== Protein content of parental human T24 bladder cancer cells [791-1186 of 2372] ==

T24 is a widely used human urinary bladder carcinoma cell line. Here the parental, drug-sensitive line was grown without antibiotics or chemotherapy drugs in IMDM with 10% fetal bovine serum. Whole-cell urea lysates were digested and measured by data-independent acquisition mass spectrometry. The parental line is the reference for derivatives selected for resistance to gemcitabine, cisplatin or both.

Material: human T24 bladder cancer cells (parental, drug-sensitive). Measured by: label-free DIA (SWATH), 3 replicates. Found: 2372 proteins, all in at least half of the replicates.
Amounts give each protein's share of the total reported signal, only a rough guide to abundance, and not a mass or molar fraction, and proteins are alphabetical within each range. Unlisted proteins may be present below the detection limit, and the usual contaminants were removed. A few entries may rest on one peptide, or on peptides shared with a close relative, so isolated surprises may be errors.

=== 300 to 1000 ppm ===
gene	protein
ARHGDIA	Rho GDP-dissociation inhibitor 1
COPS3	COP9 signalosome complex subunit 3
CPSF6	Cleavage and polyadenylation specificity factor subunit 6
DCTN1	Dynactin subunit 1
EIF3B	Eukaryotic translation initiation factor 3 subunit B
ELOB	Elongin-B
HNRNPUL1	Heterogeneous nuclear ribonucleoprotein U-like protein 1
NECAP2	Adaptin ear-binding coat-associated protein 2
PRDX4	Peroxiredoxin-4
PRDX6	Peroxiredoxin-6
PRPF6	Pre-mRNA-processing factor 6
PSAP	Prosaposin
TERF2IP	Telomeric repeat-binding factor 2-interacting protein 1
TPR	Nucleoprotein TPR
TRIM28	Transcription intermediary factor 1-beta
UBQLN1	Ubiquilin-1
UBTF	Nucleolar transcription factor 1
WDR55	WD repeat-containing protein 55

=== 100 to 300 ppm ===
gene	description
AAMDC	Mth938 domain-containing protein
ABHD14B	Putative protein-lysine deacylase ABHD14B
ACACA	Acetyl-CoA carboxylase 1
ACLY	ATP-citrate synthase
ACOT9	Acyl-coenzyme A thioesterase 9, mitochondrial
ACTR2	Actin-related protein 2
ADK	Adenosine kinase
AGTRAP	Type-1 angiotensin II receptor-associated protein
AIMP1	Aminoacyl tRNA synthase complex-interacting multifunctional protein 1
ALDH16A1	Aldehyde dehydrogenase family 16 member A1
ALDH9A1	4-trimethylaminobutyraldehyde dehydrogenase
ALYREF	THO complex subunit 4
ANP32E	Acidic leucine-rich nuclear phosphoprotein 32 family member E
ANXA6	Annexin A6
AP3B1	AP-3 complex subunit beta-1
AP3M1	AP-3 complex subunit mu-1
APEH	Acylamino-acid-releasing enzyme
APEX1	DNA repair nuclease/redox regulator APEX1
ARF5	ADP-ribosylation factor 5
ARFGAP1	ADP-ribosylation factor GTPase-activating protein 1
ARL2	ADP-ribosylation factor-like protein 2
ARMC1	Armadillo repeat-containing protein 1
ATP5F1B	ATP synthase F(1) complex subunit beta, mitochondrial
ATP5F1D	ATP synthase F(1) complex subunit delta, mitochondrial
ATP6V0D1	V-type proton ATPase subunit d 1
ATP6V1E1	V-type proton ATPase subunit E 1
BACC1	BPTF-associated chromatin complex component 1
BAG6	Large proline-rich protein BAG6
BLMH	Bleomycin hydrolase
BLOC1S2	Biogenesis of lysosome-related organelles complex 1 subunit 2
BLVRA	Biliverdin reductase A
CAPN2	Calpain-2 catalytic subunit
CARM1	Histone-arginine methyltransferase CARM1
CARS1	Cysteine--tRNA ligase, cytoplasmic
CAVIN3	Caveolae-associated protein 3
CCDC9	Coiled-coil domain-containing protein 9
CCN1	CCN family member 1
CCT7	T-complex protein 1 subunit eta
CD59	CD59 glycoprotein
CDK4	Cyclin-dependent kinase 4
CDK5RAP3	CDK5 regulatory subunit-associated protein 3
CEBPB	CCAAT/enhancer-binding protein beta
CEP170	Centrosomal protein of 170 kDa
CFL2	Cofilin-2
CHORDC1	Cysteine and histidine-rich domain-containing protein 1
CLTB	Clathrin light chain B
CLUH	Clustered mitochondria protein homolog
CMPK1	UMP-CMP kinase
CNOT2	CCR4-NOT transcription complex subunit 2
COPA	Coatomer subunit alpha
COPE	Coatomer subunit epsilon
COPZ1	Coatomer subunit zeta-1
CORO1B	Coronin-1B
CPNE1	Copine-1
CREB1	Cyclic AMP-responsive element-binding protein 1
CREG1	Protein CREG1
CRKL	Crk-like protein
CRNKL1	Crooked neck-like protein 1
CSK	Tyrosine-protein kinase CSK
CSNK1D	Casein kinase I isoform delta
CSNK2B	Casein kinase II subunit beta
CSTF1	Cleavage stimulation factor subunit 1
CSTF3	Cleavage stimulation factor subunit 3
CTSB	Cathepsin B
CTTN	Src substrate cortactin
DBR1	Lariat debranching enzyme
DCK	Deoxycytidine kinase
DCTN2	Dynactin subunit 2
DCTN6	Dynactin subunit 6
DDA1	DET1- and DDB1-associated protein 1
DDB1	DNA damage-binding protein 1
DDX20	Probable ATP-dependent RNA helicase DDX20
DDX21	Nucleolar RNA helicase 2
DDX3X	ATP-dependent RNA helicase DDX3X
DDX42	ATP-dependent RNA helicase DDX42
DDX50	ATP-dependent RNA helicase DDX50
DEK	Protein DEK
DFFA	DNA fragmentation factor subunit alpha
DNAJB4	DnaJ homolog subfamily B member 4
DNAJC3	DnaJ homolog subfamily C member 3
DPYSL2	Dihydropyrimidinase-related protein 2
DRG1	Developmentally-regulated GTP-binding protein 1
DSP	Desmoplakin
DUSP3	Dual specificity protein phosphatase 3
DYNC1H1	Cytoplasmic dynein 1 heavy chain 1
ECI2	Enoyl-CoA delta isomerase 2
EDC4	Enhancer of mRNA-decapping protein 4
EHD1	EH domain-containing protein 1
EIF2AK2	Interferon-induced, double-stranded RNA-activated protein kinase
EIF2S2	Eukaryotic translation initiation factor 2 subunit 2
EIF3A	Eukaryotic translation initiation factor 3 subunit A
EIF3E	Eukaryotic translation initiation factor 3 subunit E
EIF3K	Eukaryotic translation initiation factor 3 subunit K
EIF4G1	Eukaryotic translation initiation factor 4 gamma 1
EIF5B	Eukaryotic translation initiation factor 5B
EPPK1	Epiplakin
EPS8L2	Epidermal growth factor receptor kinase substrate 8-like protein 2
ERO1A	ERO1-like protein alpha
ESD	S-formylglutathione hydrolase
EXOC8	Exocyst complex component 8
EXOSC2	Exosome complex component RRP4
EXOSC5	Exosome complex component RRP46
FAF1	FAS-associated factor 1
FAH	Fumarylacetoacetase
FAM50A	Protein FAM50A
FBL	rRNA 2'-O-methyltransferase fibrillarin
FHL2	Four and a half LIM domains protein 2
FMR1	Fragile X messenger ribonucleoprotein 1
FN1	Fibronectin
FN3KRP	Ketosamine-3-kinase
FUBP3	Far upstream element-binding protein 3
GATAD2B	Transcriptional repressor p66-beta
GBF1	Golgi-specific brefeldin A-resistance guanine nucleotide exchange factor 1
GDI1	Rab GDP dissociation inhibitor alpha
GFUS	GDP-L-fucose synthase
GGCT	Gamma-glutamylcyclotransferase
GID8	Glucose-induced degradation protein 8 homolog
GMPPA	Mannose-1-phosphate guanylyltransferase regulatory subunit alpha
GNB2	Guanine nucleotide-binding protein G(I)/G(S)/G(T) subunit beta-2
GNE	Bifunctional UDP-N-acetylglucosamine 2-epimerase/N-acetylmannosamine kinase
GNPDA1	Glucosamine-6-phosphate deaminase 1
GNPNAT1	Glucosamine 6-phosphate N-acetyltransferase
GNS	N-acetylglucosamine-6-sulfatase
GOLGA3	Golgin subfamily A member 3
GOPC	Golgi-associated PDZ and coiled-coil motif-containing protein
GOSR1	Golgi SNAP receptor complex member 1
GOT1	Aspartate aminotransferase, cytoplasmic
GRHPR	Glyoxylate reductase/hydroxypyruvate reductase
GRPEL1	GrpE protein homolog 1, mitochondrial
GSDME	Gasdermin-E
GSTP1	Glutathione S-transferase P
GTF2B	Transcription initiation factor IIB
GTF3C5	General transcription factor 3C polypeptide 5
HADHB	Trifunctional enzyme subunit beta, mitochondrial
HDGF	Hepatoma-derived growth factor
HDGFL2	Hepatoma-derived growth factor-related protein 2
HEATR1	HEAT repeat-containing protein 1
HEBP1	Heme-binding protein 1
HEXB	Beta-hexosaminidase subunit beta
HGH1	Protein HGH1 homolog
HK1	Hexokinase-1
HMGA1	High mobility group protein HMG-I/HMG-Y
HMOX1	Heme oxygenase 1
HNRNPA3	Heterogeneous nuclear ribonucleoprotein A3
HPRT1	Hypoxanthine-guanine phosphoribosyltransferase
HSD17B4	Peroxisomal multifunctional enzyme type 2
HSPA14	Heat shock 70 kDa protein 14
HSPA4L	Heat shock 70 kDa protein 4L
HSPA9	Stress-70 protein, mitochondrial
HSPBP1	Hsp70-binding protein 1
HYOU1	Hypoxia up-regulated protein 1
IDH1	Isocitrate dehydrogenase [NADP] cytoplasmic
IDI1	Isopentenyl-diphosphate Delta-isomerase 1
IGBP1	Immunoglobulin-binding protein 1
IGFBP4	Insulin-like growth factor-binding protein 4
ILKAP	Integrin-linked kinase-associated serine/threonine phosphatase 2C
IMPDH2	Inosine-5'-monophosphate dehydrogenase 2
INF2	Inverted formin-2
IPO7	Importin-7
ITM2B	Integral membrane protein 2B
KCTD12	BTB/POZ domain-containing protein KCTD12
KRI1	Protein KRI1 homolog
KRT19	Keratin, type I cytoskeletal 19
LAP3	Cytosol aminopeptidase
LARP1	La-related protein 1
LARP4	La-related protein 4
LARP4B	La-related protein 4B
LRPAP1	Alpha-2-macroglobulin receptor-associated protein
LSM6	U6 snRNA-associated Sm-like protein LSm6
LZIC	Protein LZIC
MACROH2A1	Core histone macro-H2A.1
MAOA	Amine oxidase [flavin-containing] A
MAP2K1	Dual specificity mitogen-activated protein kinase kinase 1
MAPK1	Mitogen-activated protein kinase 1
MARCKS	Myristoylated alanine-rich C-kinase substrate
MCFD2	Multiple coagulation factor deficiency protein 2
MCM2	DNA replication licensing factor MCM2
MCM3	DNA replication licensing factor MCM3
MCM6	DNA replication licensing factor MCM6
MCMBP	Mini-chromosome maintenance complex-binding protein
MDH2	Malate dehydrogenase, mitochondrial
METAP1	Methionine aminopeptidase 1
METTL3	N(6)-adenosine-methyltransferase catalytic subunit METTL3
MGLL	Monoglyceride lipase
MISP	Mitotic interactor and substrate of PLK1
MLLT1	Protein ENL
MMP9	Matrix metalloproteinase-9
MOB4	MOB-like protein phocein
MRI1	Methylthioribose-1-phosphate isomerase
MSN	Moesin
MTCL1	Microtubule cross-linking factor 1
MTX2	Metaxin-2
MVD	Diphosphomevalonate decarboxylase
NAA15	N-alpha-acetyltransferase 15, NatA auxiliary subunit
NAMPT	Nicotinamide phosphoribosyltransferase
NCAPG	Condensin complex subunit 3
NCAPH	Condensin complex subunit 2
NCL	Nucleolin
NES	Nestin
NHERF2	Na(+)/H(+) exchange regulatory cofactor NHE-RF2
NHLRC2	NHL repeat-containing protein 2
NHP2	H/ACA ribonucleoprotein complex subunit 2
NIT2	Omega-amidase NIT2
NLN	Neurolysin, mitochondrial
NPEPPS	Puromycin-sensitive aminopeptidase
NSFL1C	NSFL1 cofactor p47
NSUN2	RNA cytosine C(5)-methyltransferase NSUN2
NT5DC1	5'-nucleotidase domain-containing protein 1
NTPCR	Cancer-related nucleoside-triphosphatase
NUCB1	Nucleobindin-1
NUDT1	Oxidized purine nucleoside triphosphate hydrolase
NUDT4	Diphosphoinositol polyphosphate phosphohydrolase 2
NUP35	Nucleoporin NUP35
NUP50	Nuclear pore complex protein Nup50
NUP93	Nuclear pore complex protein Nup93
OSTF1	Osteoclast-stimulating factor 1
P3H1	Prolyl 3-hydroxylase 1
PACSIN3	Protein kinase C and casein kinase substrate in neurons protein 3
PAIP1	Polyadenylate-binding protein-interacting protein 1
PAPSS1	Bifunctional 3'-phosphoadenosine 5'-phosphosulfate synthase 1
PAPSS2	Bifunctional 3'-phosphoadenosine 5'-phosphosulfate synthase 2
PARN	Poly(A)-specific ribonuclease PARN
PBDC1	Protein PBDC1
PCBD1	Pterin-4-alpha-carbinolamine dehydratase
PCBD2	Pterin-4-alpha-carbinolamine dehydratase 2
PCM1	Pericentriolar material 1 protein
PCMT1	Protein-L-isoaspartate(D-aspartate) O-methyltransferase
PDCD10	Programmed cell death protein 10
PDCD6IP	Programmed cell death 6-interacting protein
PDLIM7	PDZ and LIM domain protein 7
PEPD	Xaa-Pro dipeptidase
PFDN5	Prefoldin subunit 5
PFKP	ATP-dependent 6-phosphofructokinase, platelet type
PGP	Glycerol-3-phosphate phosphatase
PHAX	Phosphorylated adapter RNA export protein
PICALM	Phosphatidylinositol-binding clathrin assembly protein
PITPNB	Phosphatidylinositol transfer protein beta isoform
PLAA	Phospholipase A-2-activating protein
PLAUR	Urokinase plasminogen activator surface receptor
PLOD1	Procollagen-lysine,2-oxoglutarate 5-dioxygenase 1
PLP2	Proteolipid protein 2
PLPBP	Pyridoxal phosphate homeostasis protein
PLS3	Plastin-3
PM20D2	Xaa-Arg dipeptidase
PPAN	Suppressor of SWI4 1 homolog
PPIA	Peptidyl-prolyl cis-trans isomerase A
PPIL3	Peptidyl-prolyl cis-trans isomerase-like 3
PPM1G	Protein phosphatase 1G
PPP1R7	Protein phosphatase 1 regulatory subunit 7
PPP2R2A	Serine/threonine-protein phosphatase 2A 55 kDa regulatory subunit B alpha isoform
PPP3CA	Protein phosphatase 3 catalytic subunit alpha
PPP6C	Serine/threonine-protein phosphatase 6 catalytic subunit
PPP6R1	Serine/threonine-protein phosphatase 6 regulatory subunit 1
PRDX3	Thioredoxin-dependent peroxide reductase, mitochondrial
PRKAR2A	cAMP-dependent protein kinase type II-alpha regulatory subunit
PRMT1	Protein arginine N-methyltransferase 1
PRMT5	Protein arginine N-methyltransferase 5
PRP4K	Serine/threonine-protein kinase PRP4 homolog
PRPS1	Ribose-phosphate pyrophosphokinase 1
PSMA7	Proteasome subunit alpha type-7
PSMB2	Proteasome subunit beta type-2
PSMC5	26S proteasome regulatory subunit 8
PSMD11	26S proteasome non-ATPase regulatory subunit 11
PSMD12	26S proteasome non-ATPase regulatory subunit 12
PSMD2	26S proteasome non-ATPase regulatory subunit 2
PSME2	Proteasome activator complex subunit 2
PSME3IP1	PSME3-interacting protein
PSMG1	Proteasome assembly chaperone 1
PSPC1	Paraspeckle component 1
PYGL	Glycogen phosphorylase, liver form
RABIF	Guanine nucleotide exchange factor MSS4
RAP1GDS1	Rap1 GTPase-GDP dissociation stimulator 1
RBM3	RNA-binding protein 3
RBM39	RNA-binding protein 39
RBM4	RNA-binding protein 4
RBM42	RNA-binding protein 42
RER1	Protein RER1
RFC4	Replication factor C subunit 4
RHOH	Rho-related GTP-binding protein RhoH
RPL32	Large ribosomal subunit protein eL32
RPS16	Small ribosomal subunit protein uS9
RSL1D1	Ribosomal L1 domain-containing protein 1
RTCB	RNA-splicing ligase RtcB homolog
RTRAF	RNA transcription, translation and transport factor protein
RUFY1	RUN and FYVE domain-containing protein 1
S100A6	Protein S100-A6
SAE1	SUMO-activating enzyme subunit 1
SAFB2	Scaffold attachment factor B2
SAP18	Histone deacetylase complex subunit SAP18
SARS1	Serine--tRNA ligase, cytoplasmic
SART1	U4/U6.U5 tri-snRNP-associated protein 1
SART3	Spliceosome associated factor 3, U4/U6 recycling protein
SCAMP4	Secretory carrier-associated membrane protein 4
SEC13	Protein SEC13 homolog
SEC22B	Vesicle-trafficking protein SEC22b
SELENBP1	Methanethiol oxidase
SEPTIN2	Septin-2
SEPTIN8	Septin-8
SEPTIN9	Septin-9
SERPINB6	Serpin B6
SERPINB8	Serpin B8
SF3A1	Splicing factor 3A subunit 1
SF3A3	Splicing factor 3A subunit 3
SF3B1	Splicing factor 3B subunit 1
SGTA	Small glutamine-rich tetratricopeptide repeat-containing protein alpha
SH3BGRL	Adapter SH3BGRL
SH3BGRL3	SH3 domain-binding glutamic acid-rich-like protein 3
SH3GL1	Endophilin-A2
SLAIN2	SLAIN motif-containing protein 2
SMARCC1	SWI/SNF complex subunit SMARCC1
SMC4	Structural maintenance of chromosomes protein 4
SNAP23	Synaptosomal-associated protein 23
SNAPIN	SNARE-associated protein Snapin
SNRNP40	U5 small nuclear ribonucleoprotein 40 kDa protein
SNW1	SNW domain-containing protein 1
SNX2	Sorting nexin-2
SNX9	Sorting nexin-9
SPARC	SPARC
SPR	Sepiapterin reductase
SPTAN1	Spectrin alpha chain, non-erythrocytic 1
SRP54	Signal recognition particle subunit SRP54
SRP68	Signal recognition particle subunit SRP68
SRSF11	Serine/arginine-rich splicing factor 11
SRSF7	Serine/arginine-rich splicing factor 7
STAMBP	STAM-binding protein
STK4	Serine/threonine-protein kinase 4
STX5	Syntaxin-5
STX7	Syntaxin-7
SUPT5H	Transcription elongation factor SPT5
SUPT6H	Transcription elongation factor SPT6
SYNCRIP	Heterogeneous nuclear ribonucleoprotein Q
TAF15	TATA-binding protein-associated factor 2N
TARS1	Threonine--tRNA ligase 1, cytoplasmic
TBCD	Tubulin-specific chaperone D
TCEAL3	Transcription elongation factor A protein-like 3
TES	Testin
TFAM	Transcription factor A, mitochondrial
TGOLN2	Trans-Golgi network integral membrane protein 2
THOC3	THO complex subunit 3
TJP1	Tight junction protein 1
TM9SF2	Transmembrane 9 superfamily member 2
TMED10	Transmembrane emp24 domain-containing protein 10
TMSB4X	Thymosin beta-4
TP53BP1	TP53-binding protein 1
TPM1	Tropomyosin alpha-1 chain
TRA2A	Transformer-2 protein homolog alpha
TRAPPC4	Trafficking protein particle complex subunit 4
TRIM21	E3 ubiquitin-protein ligase TRIM21
TRIP10	Cdc42-interacting protein 4
TTC1	Tetratricopeptide repeat protein 1
TUBA4A	Tubulin alpha-4A chain
TUBB	Tubulin beta chain
TUFM	Elongation factor Tu, mitochondrial
TXN	Thioredoxin
UBA2	SUMO-activating enzyme subunit 2
UBE2I	SUMO-conjugating enzyme UBC9
UBXN1	UBX domain-containing protein 1
UCHL1	Ubiquitin carboxyl-terminal hydrolase isozyme L1
UCHL5	Ubiquitin carboxyl-terminal hydrolase isozyme L5
UGDH	UDP-glucose 6-dehydrogenase
UGP2	UTP--glucose-1-phosphate uridylyltransferase
UMPS	Uridine 5'-monophosphate synthase
UNC45A	Protein unc-45 homolog A
UPP1	Uridine phosphorylase 1
USP14	Ubiquitin carboxyl-terminal hydrolase 14
VASP	Vasodilator-stimulated phosphoprotein
VAT1	Synaptic vesicle membrane protein VAT-1 homolog
VPS28	Vacuolar protein sorting-associated protein 28 homolog
VTA1	Vacuolar protein sorting-associated protein VTA1 homolog
WBP11	WW domain-binding protein 11
WDR43	WD repeat-containing protein 43
WIPF2	WAS/WASL-interacting protein family member 2
XRN2	5'-3' exoribonuclease 2
YARS1	Tyrosine--tRNA ligase, cytoplasmic
YTHDF2	YTH domain-containing family protein 2
YWHAG	14-3-3 protein gamma
ZC3HAV1	Zinc finger CCCH-type antiviral protein 1
ZRANB2	Zinc finger Ran-binding domain-containing protein 2